# Geranylgeranyl transferase type-2 subunit alpha (RABGGTA) in Sus scrofa

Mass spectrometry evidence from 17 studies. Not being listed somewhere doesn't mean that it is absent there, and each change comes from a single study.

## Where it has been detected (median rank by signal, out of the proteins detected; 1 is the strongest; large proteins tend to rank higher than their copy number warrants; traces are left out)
- caudate nucleus: rank 810 of 5100 (1 study)
- pituitary gland: rank 1000 of 6400 (1 study)
- cerebral cortex: rank 930 of 4600 (1 study)
- skeletal muscle: rank 950 of 2600 (2 studies, 610 to 1300)
- triceps brachii muscle: rank 590 of 950 (1 study)
- longissimus dorsi muscle: rank 1700 of 5100 (1 study)
- liver: rank 1900 of 5600 (1 study)
- pancreas: rank 2200 of 6500 (2 studies, 1700 to 2600)
- pancreatic ductal organoids: rank 2600 of 8300 (1 study)
- peripheral blood mononuclear cells: rank 1600 of 2800 (1 study)
- fermented sausage (Sus scrofa with Lactococcus lactis): rank 1300 of 1900 (1 study)
- left atrium: rank 2300 of 5200 (1 study)
- right atrium: rank 2200 of 5200 (1 study)
- endometrium: rank 2400 of 5100 (1 study)
- left ventricle: rank 2500 of 5000 (1 study)
- right ventricle: rank 2600 of 5000 (1 study)
- heart left ventricle: rank 2400 of 3500 (1 study)
- anterior pituitary cells: rank 3400 of 6400 (1 study)
- lung: rank 3700 of 6100 (1 study)

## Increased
- 6 months vs 0 months old, large-body Lijiang pigs [longissimus dorsi muscle of large-body Lijiang pigs]: 8.2x (n=3)
- 6 months vs 0 months old, small-body Lijiang pigs [longissimus dorsi muscle of small-body Lijiang pigs]: 8.2x (n=3)

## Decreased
- Duchenne muscular dystrophy model (DMD exon 52 deletion) vs wild type [skeletal muscle (tibialis cranialis) of 3.5-month-old pigs]: 1.7x (n=3)

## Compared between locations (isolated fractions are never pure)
- jejunum vs proximal colon [gastrointestinal mucus of adult pig]: 1.3x lower (n=3)